**Plasma metabolites in mice carrying WM47 melanoma xenografts: long-chain triglyceride ketogenic diet versus control diet**

Mice bearing xenografts of WM47, a BRAF-mutant human melanoma line, were kept on a control diet or moved to a ketogenic diet based on long-chain triglycerides. Ketogenic diets supply most energy as fat and very little carbohydrate, raising ketone bodies in the blood. Plasma metabolites were quantified with a targeted triple-quadrupole panel.

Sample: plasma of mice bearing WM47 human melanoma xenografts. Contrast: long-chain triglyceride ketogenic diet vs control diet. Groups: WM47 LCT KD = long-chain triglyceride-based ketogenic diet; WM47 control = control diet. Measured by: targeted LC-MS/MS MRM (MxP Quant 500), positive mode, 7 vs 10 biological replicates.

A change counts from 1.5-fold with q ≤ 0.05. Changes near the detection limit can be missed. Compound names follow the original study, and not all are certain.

Of 75 compounds tested, 10 were higher and 8 lower in “WM47 LCT KD” than in “WM47 control”.

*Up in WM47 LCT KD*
3-Aminobutyric acid	39×, q=4e-12
Taurocholic acid	10×, q=5e-05
Tauromuricholic acid	8.2×, q=0.0002
Taurodeoxycholic acid	7.9×, q=8e-05
Taurochenodeoxycholic acid	5.9×, q=8e-05
Deoxycholic acid	5.2×, q=0.0002
Cholic acid	4.7×, q=0.01
Tetradecanedioic acid	3×, q=0.0002
EPA	2.1×, q=3e-05
Betaine	1.8×, q=3e-05

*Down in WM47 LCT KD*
Homoarginine	2.2×, q=3e-05
2-Aminoadipic acid	1.9×, q=9e-05
Trigonelline	1.8×, q=0.009
Lysine	1.7×, q=0.0002
Cystine	1.7×, q=0.009
p-Cresol sulfate	1.6×, q=0.04
Cysteine	1.6×, q=0.0002
Valine	1.6×, q=0.0005

The diet raises both unconjugated and taurine-conjugated bile acids, with taurocholic acid up about 10-fold and cholic and deoxycholic acid up about 5-fold, and 3-aminobutyric acid rises about 39-fold. Lysine and its breakdown product 2-aminoadipic acid fall, as do homoarginine and valine. Cystine and cysteine are also lower.